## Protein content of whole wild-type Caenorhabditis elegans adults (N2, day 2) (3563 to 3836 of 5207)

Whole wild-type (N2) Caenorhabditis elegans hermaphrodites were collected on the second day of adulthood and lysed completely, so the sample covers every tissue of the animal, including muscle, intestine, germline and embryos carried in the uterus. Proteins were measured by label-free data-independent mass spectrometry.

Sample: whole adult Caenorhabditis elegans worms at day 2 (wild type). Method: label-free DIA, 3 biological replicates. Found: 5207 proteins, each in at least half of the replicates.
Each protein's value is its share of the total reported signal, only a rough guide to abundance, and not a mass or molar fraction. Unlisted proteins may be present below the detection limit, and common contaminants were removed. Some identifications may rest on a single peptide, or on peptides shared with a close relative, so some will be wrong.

  ascc-1 K Homology domain-containing protein [A9Z1L6] | 13 ppm
  CELE_Y106G6H.1 Saposin B-type domain-containing protein [Q9U301] | 13 ppm
  ina-1 Integrin alpha ina-1 [Q03600] | 13 ppm
  fubl-3 K Homology domain-containing protein [Q9BLA0] | 13 ppm
  CELE_Y53C12A.10 tRNA-uridine aminocarboxypropyltransferase 1 [B7WNB4] | 13 ppm
  mel-46 ATP-dependent RNA helicase [G5ED26] | 12 ppm
  cel-1 mRNA-capping enzyme [Q17607] | 12 ppm
  CELE_Y48G10A.2 E3 ubiquitin-protein ligase UBR7 [Q9U284] | 12 ppm
  cest-5.2 Carboxylesterase type B domain-containing protein [Q17542] | 12 ppm
  ate-1 Arginyl-tRNA--protein transferase 1 [P90914] | 12 ppm
  ubh-1 Ubiquitin carboxyl-terminal hydrolase [Q9UAV3] | 12 ppm
  dus-2 DRBM domain-containing protein [Q9XWJ9] | 12 ppm
  zipt-11 Zinc transporter ZIP11 [P91354] | 12 ppm
  CELE_T03F7.7 CRAL-TRIO domain-containing protein [Q8I4G3] | 12 ppm
  hpo-11 Protein kinase domain-containing protein [G5ED17] | 12 ppm
  pmk-1 Mitogen-activated protein kinase pmk-1 [Q17446] | 12 ppm
  B0261.7 Zf-tcix domain-containing protein [O01442] | 12 ppm
  mboa-3 Lysophospholipid acyltransferase [G5EC53] | 12 ppm
  pdpr-1 DAO domain-containing protein [Q9U300] | 12 ppm
  CELE_Y71H2B.4 Lipoprotein [Q9N4F0] | 12 ppm
  CELE_Y47D9A.1 Nucleotidyl transferase domain-containing protein [Q9N4V3] | 12 ppm
  trxr-1 Thioredoxin reductase 1 [Q17745] | 12 ppm
  pld-1 Phospholipase [G5EDU3] | 12 ppm
  cogc-3 Conserved oligomeric Golgi complex subunit 3 [Q6AW08] | 12 ppm
  aak-1 5'-AMP-activated protein kinase catalytic subunit alpha-1 [P45894] | 12 ppm
  gly-10 Putative polypeptide N-acetylgalactosaminyltransferase 10 [O45947] | 12 ppm
  usp-3 Ubiquitin carboxyl-terminal hydrolase [Q9GRV2] | 12 ppm
  sqv-6 Xylosyltransferase sqv-6 [Q965Q8] | 12 ppm
  smr-1 Tudor domain-containing protein [Q95Y51] | 12 ppm
  rcs-1 RING-type domain-containing protein [A8WFJ8] | 12 ppm
  CELE_F35C12.7 Activin_recp domain-containing protein [Q564W1] | 12 ppm
  set-9/set-26 Histone-lysine N-methyltransferase set-9 [O44498] | 12 ppm
  ZK1320.2 Uncharacterized protein ZK1320.2 [Q09364] | 12 ppm
  CELE_F54D5.3 NIM-2 protein [Q20769] | 12 ppm
  syx-7 t-SNARE coiled-coil homology domain-containing protein [O62236] | 12 ppm
  C27A7.5 asparaginase [Q9U3P0] | 12 ppm
  tsr-1 Xpo1 domain-containing protein [A0A3P6NNQ0] | 12 ppm
  tank-1 Poly [ADP-ribose] polymerase tankyrase [Q9TXQ1] | 12 ppm
  C18F10.7 Ankyrin repeat domain-containing protein [Q18099] | 12 ppm
  egc-3 CHK kinase-like domain-containing protein [O61882] | 12 ppm
  mmad-1 Methylmalonic aciduria and homocystinuria type D homolog, mitochondrial [Q9XWC9] | 12 ppm
  CELE_T28C6.7 Kinesin motor domain-containing protein [X5M5W2] | 12 ppm
  jmjc-1 Bifunctional lysine-specific demethylase and histidyl-hydroxylase NO66 [O01658] | 12 ppm
  acl-5 Phospholipid/glycerol acyltransferase domain-containing protein [Q21812] | 12 ppm
  CELE_K07A1.17 Uncharacterized protein [Q09EE6] | 12 ppm
  trpp-6 Trafficking protein particle complex subunit 6B [Q9XU81] | 12 ppm
  pde-6 Probable 3',5'-cyclic phosphodiesterase pde-6 [Q9N2V9] | 12 ppm
  mlst-8 Target of rapamycin complex subunit lst8 [P91040] | 12 ppm
  rexd-1 Minor tail protein [Q9N412] | 12 ppm
  F25B5.5 CDK5RAP1-like protein [Q09316] | 12 ppm
  ptr-21 SSD domain-containing protein [Q9N2Z6] | 12 ppm
  CELE_Y49E10.29 Prion-like-(Q/N-rich)-domain-bearing protein [A3FPL3] | 12 ppm
  sqst-2 ZZ-type domain-containing protein [Q9N3Z0] | 12 ppm
  seu-1 Protein seu-1 [A9D2P7] | 12 ppm
  CELE_K08E7.8 Leucine-rich repeat domain-containing protein [Q21347] | 12 ppm
  smg-3 MIF4G domain-containing protein [C2BR97] | 12 ppm
  CELE_F33G12.3 DUF1308 domain-containing protein [Q19987] | 12 ppm
  CELE_Y56A3A.22 DUF1279 domain-containing protein [Q9U237] | 12 ppm
  C03F11.3 Uncharacterized protein C03F11.3 [Q11124] | 12 ppm
  acbp-3 Acyl-CoA-binding protein homolog 3 [Q20507] | 12 ppm
  ctf-4 WDHD1/CFT4 second beta-propeller domain-containing protein [Q19520] | 12 ppm
  prx-12 Peroxisome assembly protein 12 [Q19189] | 12 ppm
  spr-5 Lysine-specific histone demethylase 1 [Q9XWP6] | 12 ppm
  famk-1 Extracellular serine/threonine protein kinase CeFam20 [Q9XTW2] | 12 ppm
  tcab-1 WD_REPEATS_REGION domain-containing protein [Q8WQB4] | 12 ppm
  ptr-23 SSD domain-containing protein [G5EE13] | 12 ppm
  CELE_F25B4.4 Elongator complex protein 6 [Q22963] | 12 ppm
  cogc-2 Conserved oligomeric Golgi complex subunit 2 [Q21444] | 12 ppm
  R107.2 ATP-dependent (S)-NAD(P)H-hydrate dehydratase [P32740] | 12 ppm
  miga-1 MItoGuArdin homolog [Q21096] | 12 ppm
  CELE_K08C7.6 GLPGLI family protein [G5EBP0] | 12 ppm
  CELE_F10C1.9 Lamin [A0A078BPH9] | 12 ppm
  CELE_Y54F10AL.1 GDT1 family protein [H2KZK9] | 12 ppm
  arf-6 ADP-ribosylation factor 6 [Q9U2S4] | 12 ppm
  wbp-2 GRAM domain-containing protein [Q18966] | 12 ppm
  ggtb-1 Probable geranylgeranyl transferase type-2 subunit beta [P41992] | 12 ppm
  CELE_Y48A6C.4 Pre-rRNA-processing protein Ipi1 N-terminal domain-containing protein [Q9XWK5] | 12 ppm
  egg-6 Leucine-rich repeat-containing protein egg-6 [P90920] | 12 ppm
  C49A9.2 Telo_bind domain-containing protein [O44154] | 12 ppm
  ari-1.1 E3 ubiquitin-protein ligase ari-1.1 [O01965] | 12 ppm
  dpf-2 Dipeptidyl peptidase family member 2 [Q18253] | 12 ppm
  metl-9 DREV methyltransferase [Q22123] | 12 ppm
  parp-2 Poly [ADP-ribose] polymerase 2 [Q09525] | 12 ppm
  aspm-1 Calponin-homology (CH) domain-containing protein [O17666] | 12 ppm
  slc-30a9 Proton-coupled zinc antiporter SLC30A9, mitochondrial [Q3V5J4] | 12 ppm, detected in 2 of 3
  far-3 Fatty-acid and retinol-binding protein 1 [Q19478] | 12 ppm, detected in 2 of 3
  cyn-10 Peptidyl-prolyl cis-trans isomerase 10 [P52017] | 12 ppm
  ethe-1 Metallo-beta-lactamase domain-containing protein [O17636] | 12 ppm
  elks-1 ELKS/RAB6-interacting/CAST family member 2 [O44490] | 12 ppm
  acbp-8 ACB domain-containing protein [Q9N4E7] | 11 ppm, detected in 2 of 3
  pdp-1 PPM-type phosphatase domain-containing protein [Q9N4M0] | 11 ppm
  CELE_Y71H2B.5 Aminotran_5 domain-containing protein [Q9N4F1] | 11 ppm
  plpp-1.3 Phosphatidic acid phosphatase type 2/haloperoxidase domain-containing protein [Q19403] | 11 ppm
  rbx-1 RING-box protein 1 [Q23457] | 11 ppm
  ehbp-1 EH domain-binding protein 1 [G5ECW3] | 11 ppm
  C53B7.2 TIL domain-containing protein [Q18805] | 11 ppm
  CELE_F02D8.4 Peptidase M14 carboxypeptidase A domain-containing protein [G5EC96] | 11 ppm
  dnbp-1 SH3 domain-containing GRB2-like protein [G5ECK4] | 11 ppm
  CELE_F55A11.6 GST C-terminal domain-containing protein [G3MU11] | 11 ppm
  cyp-14a5 CYtochrome P450 family [Q27531] | 11 ppm
  CELE_F13A7.1 Major sperm protein [O17799] | 11 ppm
  CELE_Y69A2AR.1 Brix domain-containing protein [Q95XG1] | 11 ppm
  fbxa-65 F-box domain-containing protein [O45159] | 11 ppm
  cox-10 Protoheme IX farnesyltransferase, mitochondrial [K8ES01] | 11 ppm
  ric-8 Chaperone ric-8 [Q9GSX9] | 11 ppm
  ugt-29 glucuronosyltransferase [H2L0C9] | 11 ppm
  CELE_D1069.3 Hyccin [Q6A586] | 11 ppm
  wsp-1 CRIB domain-containing protein [Q8MQE6] | 11 ppm
  klp-15 Kinesin motor domain-containing protein [P91400] | 11 ppm
  jph-1 Junctophilin-1 [Q22667] | 11 ppm
  CELE_Y53C12A.3 Protein YIPF [O18212] | 11 ppm
  acl-3 Tafazzin family protein [Q23598] | 11 ppm
  brap-2 BRCA1-associated protein homolog 2 [Q95QN6] | 11 ppm
  lin-23 F-box/WD repeat-containing protein lin-23 [Q09990] | 11 ppm
  F46F11.1 Inositol hexakisphosphate and diphosphoinositol-pentakisphosphate kinase [P91309] | 11 ppm
  pezo-1 Piezo-type mechanosensitive ion channel component 1 [A0A061ACU2] | 11 ppm
  CELE_T28H10.2 ShKT domain-containing protein [Q22857] | 11 ppm
  CELE_W05F2.6 RRM domain-containing protein [Q9TYT7] | 11 ppm
  cyn-9 Peptidyl-prolyl cis-trans isomerase 9 [Q09637] | 11 ppm
  kup-1 Protein kup-1 [P34705] | 11 ppm
  hira-1 Protein HIRA [Q09589] | 11 ppm
  urm-1 Ubiquitin-related modifier 1 homolog [B3CKG1] | 11 ppm
  lpd-3 [A0A0K3AWP8] | 11 ppm, detected in 2 of 3
  syx-3 Putative syntaxin-3 [Q20024] | 11 ppm
  rap-2 small monomeric GTPase [O17599] | 11 ppm
  cnep-1 CTD nuclear envelope phosphatase 1 homolog [Q20432] | 11 ppm
  sqt-3 Cuticle collagen 1 [P08124] | 11 ppm
  C07E3.9 Phospholipase A2 [Q17790] | 11 ppm
  CELE_F58F9.3 Restriction endonuclease [Q20990] | 11 ppm
  denn-4 DENN domain type RAB GEF [U4PBM1] | 11 ppm
  CELE_R31.2 ANK_REP_REGION domain-containing protein [Q22015] | 11 ppm
  tre-2 Trehalase [Q9GYK9] | 11 ppm
  CELE_H28G03.2 WW domain-binding protein 11 [H2L0D2] | 11 ppm
  C45E5.1 Glycerol-3-phosphate phosphatase [Q18645] | 11 ppm
  hcp-1 HoloCentric chromosome binding Protein [O76447] | 11 ppm
  CELE_F21D5.3 Multicopper oxidase [Q19687] | 11 ppm
  ipp-5 Probable type I inositol 1,4,5-trisphosphate 5-phosphatase [Q17848] | 11 ppm
  abhd-3.2 Protein abhd-3.2 [Q18610] | 11 ppm
  amdh-1 [Q22419] | 11 ppm
  F10B5.2 Protein AAR2 homolog [Q09305] | 11 ppm
  col-20 Nematode cuticle collagen N-terminal domain-containing protein [P91249] | 11 ppm
  cpin-1 Amidohydrolase-related domain-containing protein [Q20166] | 11 ppm
  sym-1 Leucine-rich repeat-containing protein let-4 [G5EFP4] | 11 ppm
  ints-8 INTegrator complex Subunit homolog [H2KML7] | 11 ppm
  cyn-4 Peptidyl-prolyl cis-trans isomerase 4 [P52012] | 11 ppm
  cpsf-1 Probable cleavage and polyadenylation specificity factor subunit 1 [Q9N4C2] | 11 ppm
  CELE_Y6B3B.9 C2H2-type domain-containing protein [Q9U1T1] | 11 ppm
  CELE_Y37D8A.6 LITAF domain-containing protein [Q9XWW3] | 11 ppm
  prp-39 Pre-mRNA-processing factor 39 [Q22961] | 11 ppm
  san-1 BUB1 N-terminal domain-containing protein [O02053] | 11 ppm
  nxf-2 Nuclear RNA export factor 2 [Q9XVS8] | 11 ppm
  haf-3 ABC transmembrane type-1 domain-containing protein [O17895] | 11 ppm
  daf-18 Phosphatidylinositol 3,4,5-trisphosphate 3-phosphatase and dual-specificity protein phosphatase daf-18 [G5EE01] | 11 ppm
  F22B5.10 Calcium load-activated calcium channel homolog [Q19714] | 11 ppm
  hum-1 Unconventional myosin-Ie [Q19901] | 11 ppm
  CELE_H40L08.1 UBX domain-containing protein [O45628] | 11 ppm
  sorb-1 Sorbin and SH3 domain-containing protein 1 homolog [G5EC32] | 11 ppm
  ttr-26 Transthyretin-like family protein [Q9XXR5] | 11 ppm
  ndx-3 Nudix hydrolase 3 [Q23236] | 11 ppm
  CELE_D1086.1 T20D4.11-like domain-containing protein [O17726] | 11 ppm
  cdk-7 Cyclin-dependent kinase 7 [G5EFV5] | 11 ppm
  pig-1 Maternal embryonic leucine zipper kinase [U4PR86] | 11 ppm
  kvs-5 BTB domain-containing protein [U4PLR3] | 11 ppm
  moc-2 molybdopterin molybdotransferase [Q23069] | 11 ppm
  nhx-2 Na(+)/H(+) exchanger protein 2 [Q8T5S1] | 11 ppm
  mdt-4 Mediator of RNA polymerase II transcription subunit 4 [Q23523] | 11 ppm
  laat-1 Lysosomal amino acid transporter 1 [Q95XZ6] | 11 ppm
  cua-1 P-type Cu(+) transporter [G5EE14] | 11 ppm
  lron-9 ELRR (Extracellular Leucine-Rich Repeat) ONly [O02329] | 11 ppm
  gcy-28/gcy-36 Receptor-type guanylate cyclase gcy-28 [Q86GV3] | 11 ppm
  tost-1 Protein tost-1 [Q18490] | 11 ppm
  oma-1/oma-2/moe-3 CCCH-type zinc finger protein oma-1 [G5EC86] | 11 ppm
  ubc-3 UBC core domain-containing protein [Q95XN7] | 11 ppm
  aakg-1 CBS domain-containing protein [A0A1T5HUK9] | 11 ppm
  mut-14 RNA helicase [Q17978] | 11 ppm
  spp-14 Saposin B-type domain-containing protein [Q2XN18] | 11 ppm, detected in 2 of 3
  Y105C5B.9 Phytanoyl-CoA dioxygenase domain-containing protein 1 homolog [Q9NAM7] | 11 ppm
  rnf-121 E3 ubiquitin ligase rnf-121 [Q09251] | 11 ppm
  CELE_T07A9.15 Cytochrome c oxidase assembly protein COX14 [A2V8C7] | 11 ppm
  F37A4.1 Uncharacterized protein F37A4.1 [P41879] | 11 ppm
  ife-4 Eukaryotic translation initiation factor 4E-4 [Q22888] | 11 ppm
  CELE_D1086.17 TransThyretin-Related family domain [A4UVL1] | 11 ppm
  gsto-1 Glutathione transferase omega-1 [P34345] | 11 ppm
  pkc-3 Protein kinase C-like 3 [Q19266] | 11 ppm
  uda-1 Nucleoside-diphosphatase uda-1 [Q9XU84] | 11 ppm
  nep-2/scc-3 Neprilysin-2 [O44857] | 11 ppm
  CELE_Y82E9BR.19 F-box domain-containing protein [Q3V5I5] | 10 ppm
  sep-1 Separin homolog sep-1 [G5ED39] | 10 ppm
  CELE_Y51A2D.13 PLD phosphodiesterase domain-containing protein [Q8I4C7] | 10 ppm
  mlt-11 Papilin [B9WRT9] | 10 ppm
  mage-1 MAGE domain-containing protein [O01549] | 10 ppm
  scly-1 Selenocysteine lyase [Q19434] | 10 ppm
  CELE_D1086.8 T20D4.11-like domain-containing protein [Q7YX57] | 10 ppm
  phf-10 PHD finger protein 10 [Q2A950] | 10 ppm
  CELE_T20F10.2 Si:ch211-1a19.3 [O18092] | 10 ppm
  CELE_F26E4.4 DNA-directed RNA polymerase III subunit RPC4 [P90847] | 10 ppm
  ipla-3 phospholipase A2 [G5EGD6] | 10 ppm
  poml-3 SMP-30/Gluconolactonase/LRE-like region domain-containing protein [B1V898] | 10 ppm
  cpsf-2 Probable cleavage and polyadenylation specificity factor subunit 2 [O17403] | 10 ppm
  cec-3 Chromo domain-containing protein cec-3 [P45968] | 10 ppm
  pis-1 PAX-interacting protein 1 [Q9U370] | 10 ppm, detected in 2 of 3
  CELE_R05H10.3 Dot/Icm T4SS effector [G5EDL4] | 10 ppm
  kbrl-1 NF-kappa-B inhibitor-interacting Ras-like protein [Q19143] | 10 ppm
  gtf-2h1 BSD domain-containing protein [O44499] | 10 ppm
  ipla-7 PNPLA domain-containing protein [G5EF58] | 10 ppm
  mans-3 alpha-1,2-Mannosidase [Q22120] | 10 ppm
  C18H9.6 Uncharacterized protein C18H9.6 [Q09238] | 10 ppm
  col-150 Nematode cuticle collagen N-terminal domain-containing protein [Q17418] | 10 ppm
  ung-1 Uracil-DNA glycosylase [Q9U221] | 10 ppm
  C06E1.9 Uncharacterized protein C06E1.9 [P34304] | 10 ppm
  gly-9 Probable N-acetylgalactosaminyltransferase 9 [Q9U2C4] | 10 ppm
  vps-16 Vacuolar protein sorting-associated protein 16 homolog [Q11182] | 10 ppm
  rsd-6 Tudor domain-containing protein [Q19491] | 10 ppm
  C13B7.6 Uncharacterized protein [Q95X12] | 10 ppm
  ipmk-1 Kinase [O62519] | 10 ppm
  pgp-9 p-GlycoProtein related [G5EG58] | 10 ppm
  pmlr-1 FHA domain-containing protein [P91125] | 10 ppm
  pqbp-1.1 WW domain-containing protein [O16786] | 10 ppm
  cpsf-3 Cleavage and polyadenylation specificity factor subunit 3 [Q95PY8] | 10 ppm
  CELE_F35A5.1 Titin-like [Q20007] | 10 ppm
  him-10 Kinetochore protein Nuf2 homolog [Q21952] | 10 ppm
  cwc-15 Spliceosome-associated protein CWC15 homolog [O45766] | 10 ppm
  ythc-2 Probable ATP-dependent RNA helicase spindle-E [Q20644] | 10 ppm
  ceeh-1 Epoxide hydrolase 1 [G5EBI4] | 10 ppm
  nrd-1 CID domain-containing protein [O01864] | 10 ppm
  hlh-30 Helix-loop-helix protein 30 [H2KZZ2] | 10 ppm
  cbp-1 Protein cbp-1 [P34545] | 10 ppm
  sna-2 Small Nuclear RNA (snRNA) Associated protein [Q94050] | 10 ppm
  fbxc-50 F-box domain-containing protein [O16541] | 10 ppm
  mafr-1 Repressor of RNA polymerase III transcription MAF1 [Q9TZN2] | 10 ppm
  sur-7 SUppressor of activated let-60 Ras [Q19096] | 10 ppm
  hrpl-1 RRM domain-containing protein [Q95QR5] | 10 ppm
  toca-1 Transducer of Cdc42-dependent actin assembly protein 1 homolog [Q19253] | 10 ppm
  ints-11 Integrator complex subunit 11 [Q9U3K2] | 10 ppm
  clp-4 Calpain clp-4 [Q8IAA9] | 10 ppm
  grsp-4 Glycine Rich Secreted Protein [P91207] | 10 ppm
  CELE_K11H12.4 CUB_2 domain-containing protein [P91369] | 10 ppm
  arx-7 Actin-related protein 2/3 complex subunit 5 [O61861] | 10 ppm, detected in 2 of 3
  ego-2 BRO1 domain-containing protein [H8ESG1] | 10 ppm
  CELE_F47B7.2 Sulfhydryl oxidase [H2KZY5] | 10 ppm
  gex-2 Cytoplasmic FMR1-interacting protein homolog [O44518] | 10 ppm
  tps-1 Alpha,alpha-trehalose-phosphate synthase [UDP-forming] 1 [Q7YZT6] | 10 ppm
  panl-3 PAN2-PAN3 deadenylation complex subunit PAN3 [P34653] | 10 ppm
  CELE_Y79H2A.3 C2H2-type domain-containing protein [Q9U1R8] | 10 ppm
  CELE_Y50D4A.1 Fanconi-associated nuclease [G4S703] | 10 ppm
  CELE_Y24F12A.1 Deoxyribonuclease TATDN2 [Q9U2Q7] | 10 ppm
  iglr-2 Immunoglobulin domain and leucine-rich repeat-containing protein 2 [P34595] | 10 ppm
  CELE_F43D2.6 Uncharacterized protein [Q564S3] | 10 ppm
  parg-1 Poly(ADP-ribose) glycohydrolase 1 [Q867X0] | 10 ppm
  clec-57 C-type LECtin [Q19229] | 10 ppm
  CELE_T12B3.2 Major facilitator superfamily (MFS) profile domain-containing protein [Q9UAW9] | 10 ppm
  nse-1 Phorbol-ester/DAG-type domain-containing protein [P91501] | 10 ppm
  nfx-1 Transcriptional repressor NF-X1 homolog [Q18034] | 9.9 ppm
  dod-18 Nucleotide PPase [Q18851] | 9.9 ppm
  rpap-3 RNA polymerase II-associated protein 3 [Q18405] | 9.9 ppm
  cwf-19L1 CWF19-like protein 1 homolog [O16216] | 9.9 ppm
  CELE_Y106G6D.8 Activin_recp domain-containing protein [Q7K7C1] | 9.9 ppm
  etr-1 RRM domain-containing protein [A0A0K3AUP0] | 9.9 ppm
  egl-21 Carboxypeptidase E [O17754] | 9.9 ppm
  pigs-1 GPI transamidase component PIG-S [Q22496] | 9.9 ppm
  zipt-15 Zinc transporter ZIP8 [U4PS08] | 9.8 ppm
  C30H6.9 Altered inheritance of mitochondria protein 36, mitochondrial [Q9XVR5] | 9.8 ppm
  gbh-1 Probable gamma-butyrobetaine dioxygenase [Q19000] | 9.8 ppm
  egl-3 Neuroendocrine convertase 2 [G5ECN9] | 9.8 ppm
  szy-2 Protein phosphatase inhibitor 2 [Q9N537] | 9.8 ppm
  ckb-4 Choline/ethanolamine kinase [Q9GZF3] | 9.8 ppm
  nadk-2 NAD kinase 2, mitochondrial [Q9XXI5] | 9.8 ppm
  CELE_W02B12.1 Lipase_GDSL domain-containing protein [Q23119] | 9.7 ppm
  tpa-1 Protein kinase C-like 1 [P34722] | 9.7 ppm
  syp-5 PH domain-containing protein [Q9N3E8] | 9.7 ppm
  hrpa-2 RRM domain-containing protein [H2L0D0] | 9.7 ppm
  apc-2 Anaphase-promoting complex subunit 2 [P34514] | 9.7 ppm
  rsa-2 Regulator of spindle assembly protein 2 [G5EFV3] | 9.7 ppm
  hcp-2 HoloCentric chromosome binding Protein [Q22257] | 9.7 ppm